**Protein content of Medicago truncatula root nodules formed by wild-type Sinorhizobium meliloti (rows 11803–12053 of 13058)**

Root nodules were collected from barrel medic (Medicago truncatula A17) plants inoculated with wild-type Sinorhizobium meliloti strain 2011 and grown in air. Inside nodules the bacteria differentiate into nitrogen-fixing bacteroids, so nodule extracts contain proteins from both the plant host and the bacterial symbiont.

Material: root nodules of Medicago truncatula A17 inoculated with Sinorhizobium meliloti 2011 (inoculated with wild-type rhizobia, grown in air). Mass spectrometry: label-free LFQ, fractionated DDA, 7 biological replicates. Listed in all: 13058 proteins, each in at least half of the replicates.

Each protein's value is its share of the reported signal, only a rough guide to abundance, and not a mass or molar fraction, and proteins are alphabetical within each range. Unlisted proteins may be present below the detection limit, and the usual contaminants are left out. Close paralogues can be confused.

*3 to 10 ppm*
Gene or accession	Protein name	Matched species
11405860	Tyrosine kinase family protein	Medicago truncatula
11408106	Tesmin/TSO1-like CXC domain protein	Medicago truncatula
11408765	GRAS family transcription factor	Medicago truncatula
11409195	Uncharacterized protein	Medicago truncatula
11409657	Flavonol synthase/flavanone 3-hydroxylase	Medicago truncatula
11410418	Executer 1	Medicago truncatula
11410956	Glutathione S-transferase, amino-terminal domain protein	Medicago truncatula
11412925	Putative tetratricopeptide-like helical domain-containing protein	Medicago truncatula
11412983	Putative 2-methylene-furan-3-one reductase	Medicago truncatula
11413367	Costars family protein abracl protein	Medicago truncatula
11413460	Dol-P-Glc:Glc(2)Man(9)GlcNAc(2)-PP-Dol alpha-1,2-glucosyltransferase	Medicago truncatula
11413625	Abscisic acid receptor	Medicago truncatula
11414691	NB-ARC domain disease resistance protein	Medicago truncatula
11415045	Centromere C-like protein	Medicago truncatula
11415298	Putative siRNA-mediated silencing protein NRDE-2	Medicago truncatula
11415386	Translation elongation factor EF-2 subunit	Medicago truncatula
11416346	Fatty acid/sphingolipid desaturase	Medicago truncatula
11416406	Group 1 family glycosyltransferase	Medicago truncatula
11416590	Putative zinc/iron permease	Medicago truncatula
11416876	BZIP transcription factor	Medicago truncatula
11418234	Putative ClpA/B family, P-loop containing nucleoside triphosphate hydrolase	Medicago truncatula
11418386	2OG-Fe(II) oxygenase family oxidoreductase	Medicago truncatula
11421571	Sec-independent protein translocase	Medicago truncatula
11421685	Putative transcription factor WD40-like family	Medicago truncatula
11422708	GASA/GAST/Snakin	Medicago truncatula
11424755	Putative tRNA (cytidine(32)/guanosine(34)-2-O)-methyltransferase	Medicago truncatula
11425048	Cactus-binding carboxy-terminal, cactin protein	Medicago truncatula
11425214	Peptide transporter	Medicago truncatula
11425403	Putative diacylglycerol O-acyltransferase	Medicago truncatula
11426510	PAP fibrillin domain protein,expressed protein	Medicago truncatula
11427354	Gamma-glutamylcyclotransferase	Medicago truncatula
11428261	F0F1 ATP synthase subunit gamma	Medicago truncatula
11428474	Peroxidase	Medicago truncatula
11428939	Ubiquitin carboxyl-terminal hydrolase	Medicago truncatula
11429369	Plastid division regulator MinE	Medicago truncatula
11429503	Nop53 (60S ribosomal biogenesis) protein	Medicago truncatula
11429749	Obg family GTPase CgtA	Medicago truncatula
11430163	Lon protease homolog 2, peroxisomal	Medicago truncatula
11430918	DnaJ heat shock amino-terminal domain protein	Medicago truncatula
11431177	Putative nucleotide-binding alpha-beta plait domain-containing protein	Medicago truncatula
11431871	Aluminum sensitive-like protein	Medicago truncatula
11432243	Serine/threonine-protein phosphatase	Medicago truncatula
11432502	BZIP protein	Medicago truncatula
11432679	Putative aminoacyltransferase, E1 ubiquitin-activating enzyme	Medicago truncatula
11432979	Putative exosome-associated factor Rrp47/DNA strand repair C1D	Medicago truncatula
11433182	Kinase 1B	Medicago truncatula
11433619	LURP-one-like protein	Medicago truncatula
11435692	C2H2 type zf-met: zinc-finger protein	Medicago truncatula
11435865	Cytochrome P450 family protein	Medicago truncatula
11436791	Uncharacterized protein	Medicago truncatula
11437247	LRR receptor-like kinase family protein	Medicago truncatula
11437761	Nodule-specific Glycine Rich Peptide	Medicago truncatula
11439576	Peroxidase	Medicago truncatula
11439881	Receptor-like Serine/Threonine-kinase plant	Medicago truncatula
11439981	GRAS family transcription factor	Medicago truncatula
11440199	Cytochrome P450 family monooxygenase	Medicago truncatula
11440367	Calcium-binding EF hand protein	Medicago truncatula
11440532	Cytochrome P450 family 71 protein	Medicago truncatula
11440573	Hsp20/alpha crystallin family protein	Medicago truncatula
11440819	1-O-acylglucose:anthocyanin acyltransferase	Medicago truncatula
11440913	Receptor-like serine/threonine-protein kinase	Medicago truncatula
11441152	Putative transcription factor bHLH family	Medicago truncatula
11441712	Acid phosphatase/vanadium-dependent haloperoxidase	Medicago truncatula
11441906	DUF642 family protein	Medicago truncatula
11442449	Ammonium transporter	Medicago truncatula
11442910	DnaJ heat shock family protein	Medicago truncatula
11443640	Disease resistance protein (CC-NBS-LRR class) family protein	Medicago truncatula
11444176	F-box SKIP1-like protein	Medicago truncatula
25481942	Putative ribosome biogenesis protein BRX1	Medicago truncatula
25482480	WAT1-related protein	Medicago truncatula
25482932	3-ketoacyl-CoA synthase	Medicago truncatula
25484135	Putative transcription regulator Others family	Medicago truncatula
25484798	Endonuclease/exonuclease/phosphatase family protein	Medicago truncatula
25484818	Alpha-1,6-glucosidase, pullulanase-type protein	Medicago truncatula
25485019	Putative sphingolipid C4-monooxygenase	Medicago truncatula
25485045	Carboxypeptidase D-like protein	Medicago truncatula
25485928	Calmodulin-binding protein	Medicago truncatula
25486219	Core-2/I-branching enzyme	Medicago truncatula
25487643	Putative transcription factor C2H2 family	Medicago truncatula
25489089	Cytochrome P450 family 71 protein	Medicago truncatula
25489165	Putative magnesium-protoporphyrin IX monomethyl ester (Oxidative) cyclase	Medicago truncatula
25489289	Heavy-metal-associated domain protein	Medicago truncatula
25489764	Bidirectional sugar transporter SWEET	Medicago truncatula
25490041	Paramyosin-like protein	Medicago truncatula
25490409	GDSL-like lipase/acylhydrolase	Medicago truncatula
25491287	Putative ribonuclease P	Medicago truncatula
25491472	Phloem filament protein PP1	Medicago truncatula
25493112	MACPF domain NSL1-like protein	Medicago truncatula
25493291	Loricrin-like protein	Medicago truncatula
25493352	Putative tetrahydroberberine oxidase	Medicago truncatula
25493384	Phosphate carrier protein	Medicago truncatula
25493720	Plant intracellular ras group-related LRR protein	Medicago truncatula
25494101	Pathogenesis-related protein bet V I family protein	Medicago truncatula
25494640	Putative ribonuclease T(2)	Medicago truncatula
25495416	DUF2039 family protein	Medicago truncatula
25495835	2-aminoethanethiol dioxygenase-like protein	Medicago truncatula
25497983	Transmembrane protein, putative	Medicago truncatula
25498840	Phospholipid-transporting ATPase	Medicago truncatula
25499334	Serine/threonine protein phosphatase 2A regulatory subunit	Medicago truncatula
25499369	F-box protein PP2-A13	Medicago truncatula
25499467	Harpin-induced-like protein	Medicago truncatula
25499496	Syntaxin of plants 122 protein	Medicago truncatula
25499947	Chromosome condensation regulator RCC1 repeat protein	Medicago truncatula
25500627	IQ calmodulin-binding motif protein	Medicago truncatula
25501137	LRR receptor-like kinase	Medicago truncatula
25501587	Uncharacterized protein	Medicago truncatula
25501668	Prolyl oligopeptidase family protein	Medicago truncatula
25501828	Cellulase (Glycosyl hydrolase family 5)	Medicago truncatula
25502025	Transcription initiation factor TFIIE, beta subunit	Medicago truncatula
A0A072TJQ0	RING/FYVE/PHD zinc finger protein, putative	Medicago truncatula
A0A072TPF2	F-box/LRR protein	Medicago truncatula
A0A072TQR8	Receptor-like kinase	Medicago truncatula
A0A072TTZ0	Bidirectional sugar transporter	Medicago truncatula
A0A072TV64	Plant synaptotagmin	Medicago truncatula
A0A072TYQ2	DEAD-box ATP-dependent RNA helicase family protein	Medicago truncatula
A0A072TZ71	Oxidoreductase/ferric-chelate reductase	Medicago truncatula
A0A072TZF3	Peptide deformylase	Medicago truncatula
A0A072U788	Octicosapeptide/phox/Bem1p domain kinase superfamily protein	Medicago truncatula
A0A072UB56	Down syndrome critical region protein, putative	Medicago truncatula
A0A072UDA9	Alpha/beta hydrolase family protein	Medicago truncatula
A0A072UEE9	Programmed cell death protein	Medicago truncatula
A0A072UEH9	MYB transcription factor	Medicago truncatula
A0A072UFC9	Protein phosphatase 2C family protein	Medicago truncatula
A0A072UFG3	GDSL-like lipase/acylhydrolase	Medicago truncatula
A0A072UH46	Antheraxanthin epoxidase/zeaxanthin epoxidase	Medicago truncatula
A0A072URE8	Arginine N-methyltransferase	Medicago truncatula
A0A072URF9	Alkaline/neutral invertase	Medicago truncatula
A0A072US28	RING-finger ubiquitin ligase	Medicago truncatula
A0A072UXP1	Fructose-6-phosphate-2-kinase/fructose-2, 6-bisphosphatase	Medicago truncatula
A0A072UYW5	Nucleic acid-binding, OB-fold-like protein	Medicago truncatula
A0A072V210	Glycoside hydrolase family 18 protein	Medicago truncatula
A0A072V2P2	Phosphatase 2C family protein	Medicago truncatula
A0A072V3H7	Transmembrane and coiled-coil protein	Medicago truncatula
A0A072V3L6	Enoyl-(Acyl carrier) reductase	Medicago truncatula
A0A072V4H3	Endonuclease/exonuclease/phosphatase family protein	Medicago truncatula
A0A072V960	Molybdenum cofactor biosynthesis protein A	Medicago truncatula
A0A072VAJ3	Subtilisin-like serine protease	Medicago truncatula
A0A072VF91	Glycolipid transfer protein (GLTP) family protein	Medicago truncatula
A0A072VLJ5	N-lysine methyltransferase	Medicago truncatula
A0A072VMB8	Protein phosphatase 2C family protein	Medicago truncatula
A0A072VR80	RNA-dependent RNA polymerase	Medicago truncatula
A0A072VYK9	Haloacid dehalogenase-like hydrolase	Medicago truncatula
aslA1	Putative arylsulfatase	Sinorhizobium meliloti
B7FKR8	Isochorismatase hydrolase family protein	Medicago truncatula
cbbL	Putative ribulose-1,5-bisphosphate carboxylase large subunit	Sinorhizobium meliloti
cyaJ	Putative adenylate/guanylate cyclase transmembrane protein	Sinorhizobium meliloti
fdhD	Putative formate dehydrogenase associated protein	Sinorhizobium meliloti
G7I672	Ethylene receptor	Medicago truncatula
G7I839	DUF1995 domain protein	Medicago truncatula
G7I9Z6	Calcium-dependent lipid-binding (CaLB domain) family protein	Medicago truncatula
G7IKL2	EXS (ERD1/XPR1/SYG1) family protein	Medicago truncatula
G7IN92	Evolutionarily carboxy-terminal region protein	Medicago truncatula
G7IRB7	Putative photosystem II S4	Medicago truncatula
G7IU58	Lysine ketoglutarate reductase trans-splicing-like protein	Medicago truncatula
G7IVL2	Isoaspartyl peptidase/L-asparaginase	Medicago truncatula
G7IVL8	Ceramide kinase-like protein	Medicago truncatula
G7J210	WRKY family transcription factor	Medicago truncatula
G7JAX9	Autophagy-related protein	Medicago truncatula
G7JD34	Serine esterase family protein	Medicago truncatula
G7JDC6	Disease resistance protein (TIR-NBS-LRR class)	Medicago truncatula
G7JGS7	BHLH transcription factor	Medicago truncatula
G7JVD5	Protein vernalization insensitive-like protein	Medicago truncatula
G7KDE4	Carboxy-terminal region remorin	Medicago truncatula
G7KNP2	Chloride channel protein	Medicago truncatula
G7KPS9	PPR containing plant-like protein	Medicago truncatula
G7KW04	Alpha-soluble NSF attachment protein	Medicago truncatula
G7KXR3	Peptidylprolyl isomerase	Medicago truncatula
G7LCD1	C2H2-type zinc finger protein	Medicago truncatula
G7LCW1	Putative aminoacyltransferase, E1 ubiquitin-activating enzyme	Medicago truncatula
G7LFM9	Heavy metal P-type ATPase	Medicago truncatula
G7LFP2	Fatty acid amide hydrolase-like protein	Medicago truncatula
G7LIT1	Auxin response factor	Medicago truncatula
grxC	putative glutaredoxin 3 protein	Sinorhizobium meliloti
hemD	Putative uroporphyrinogen-III synthase	Sinorhizobium meliloti
I3RZN1	NLI interacting factor-like phosphatase	Medicago truncatula
I3SP28	DUF615 family protein	Medicago truncatula
ID:35915981	Hypothetical protein	Sinorhizobium meliloti
ID:35916157	Amidohydrolase,may be involved in metabolism of lysine,ectoine,and asparagine	Sinorhizobium meliloti
ID:35916826	Dehydrogenase,Zn-dependent	Sinorhizobium meliloti
ID:35917337	hypothetical protein	Sinorhizobium meliloti
ID:35918919	Cation transport P-type ATPase	Sinorhizobium meliloti
ID:35919395	hypothetical protein	Sinorhizobium meliloti
ID:35919459	Transcriptional regulator,GntR family	Sinorhizobium meliloti
ID:35921365	amidotransferase	Sinorhizobium meliloti
ID:35922051	Transcriptional regulator,GntR family	Sinorhizobium meliloti
ID:35922242	Transcriptional regulator,LysR family	Sinorhizobium meliloti
ID:35934511	hypothetical protein	Sinorhizobium meliloti
ID:35934812	putative transcriptional regulator	Sinorhizobium meliloti
ID:35935080	hypothetical protein	Sinorhizobium meliloti
ID:35935533	Putative sensory transduction DNA-binding response regulator	Sinorhizobium meliloti
ID:35935869	Putative protein,similar to protein involved in assembly of outer membrane proteins	Sinorhizobium meliloti
ID:35936807	Putative pyruvic acid ABC transporter,periplasmic solute-binding protein	Sinorhizobium meliloti
ID:35937358	Putative transcriptional regulator,sorC family protein	Sinorhizobium meliloti
ID:35937990	hypothetical protein	Sinorhizobium meliloti
ID:35965609	hypothetical protein	Sinorhizobium meliloti
ID:35965690	putative iron-sulfur cluster-binding protein	Sinorhizobium meliloti
ID:35965717	Putative transcriptional regulator	Sinorhizobium meliloti
ID:35966354	Putative transcriptional regulator	Sinorhizobium meliloti
ID:35966487	putative metallo-beta-lactamase	Sinorhizobium meliloti
ID:35966960	hypothetical protein	Sinorhizobium meliloti
ID:35967132	Hypothetical protein	Sinorhizobium meliloti
ID:35967467	putative transmembrane protein	Sinorhizobium meliloti
ID:35967546	putative signal peptide protein	Sinorhizobium meliloti
ID:35967776	hypothetical protein	Sinorhizobium meliloti
ID:35967919	putative transmembrane protein	Sinorhizobium meliloti
ID:35968180	hypothetical protein	Sinorhizobium meliloti
ID:35968511	Putative DNA-binding protein	Sinorhizobium meliloti
ID:35968646	Putative high-affinity branched-chain amino acid transport ATP-binding ABC transporter	Sinorhizobium meliloti
ID:35968712	hypothetical protein	Sinorhizobium meliloti
ID:35968719	Putative glutamyl-tRNA synthetase	Sinorhizobium meliloti
ID:35968804	hypothetical protein	Sinorhizobium meliloti
ID:35968999	Putative zinc-type alcohol dehydrogenase transmembrane protein	Sinorhizobium meliloti
ID:35969028	Putative ornithine,DAP,or arginine decarboxylase	Sinorhizobium meliloti
ID:35969161	Putative methionine ABC transporter,ATP-binding component	Sinorhizobium meliloti
ID:35973093	Phage-related integrase	Sinorhizobium meliloti
ID:35973260	hypothetical protein	Sinorhizobium meliloti
ID:35973284	Transcription regulator,MarR family	Sinorhizobium meliloti
ID:35973314	hypothetical protein	Sinorhizobium meliloti
ilvA	putative threonine dehydratase biosynthetic protein	Sinorhizobium meliloti
mccB	Putative methylcrotonoyl-CoA carboxylase biotinylated subunit	Sinorhizobium meliloti
MTR_1g100900	Kinetochore protein Spc24	Medicago truncatula
MTR_1g105650	Cysteine-rich receptor-kinase-like protein	Medicago truncatula
MTR_2g009890	MADS-box transcription factor	Medicago truncatula
MTR_2g014940	Ribosomal protein L31	Medicago truncatula
MTR_3g065300	Chromosome condensation-like protein	Medicago truncatula
MTR_3g067995	Putative transcription factor C2H2 family	Medicago truncatula
MTR_3g082750	Putative cadmium-transporting ATPase	Medicago truncatula
MTR_3g086770	Helicase, IBR and zinc finger protein	Medicago truncatula
MTR_3g105760	AarF domain kinase	Medicago truncatula
MTR_4g034750	50S ribosomal protein L16	Medicago truncatula
MTR_4g100770	Transmembrane protein, putative	Medicago truncatula
MTR_4g127370	Alpha-L-fucosidase	Medicago truncatula
MTR_5g005440	GPCR-type G protein	Medicago truncatula
MTR_5g045370	Ninja-family protein AFP1	Medicago truncatula
MTR_5g089900	Regulator of chromosome condensation (RCC1) family protein	Medicago truncatula
MTR_6g464010	Nodule Cysteine-Rich (NCR) secreted peptide	Medicago truncatula
MTR_7g007590	Uncharacterized protein	Medicago truncatula
MTR_7g116850	Glycoside hydrolase family 18 protein	Medicago truncatula
MTR_7g451610	Elongator complex-like protein	Medicago truncatula
MTR_8g066760	GPI-anchored wall transfer protein	Medicago truncatula
MTR_8g088760	Cysteine-rich RLK (Receptor-like kinase) protein	Medicago truncatula
MTR_8g093330	Uridylate kinase	Medicago truncatula
MTR_8g102160	Transmembrane protein, putative	Medicago truncatula
napA	NapA periplasmic nitrate reductase	Sinorhizobium meliloti
priA	putative primosomal protein N (replication factor Y)	Sinorhizobium meliloti
psbB	Photosystem II CP47 reaction center protein	Medicago truncatula
rkpH	Short-chain dehydrogenases/reductases (SDR) family protein	Sinorhizobium meliloti
rps16-1	30S ribosomal S16-like protein	Medicago truncatula
selA	L-seryl-tRNA selenium transferase	Sinorhizobium meliloti
tdk	putative thymidine kinase	Sinorhizobium meliloti
UGT85H10	Glycosyltransferase	Medicago truncatula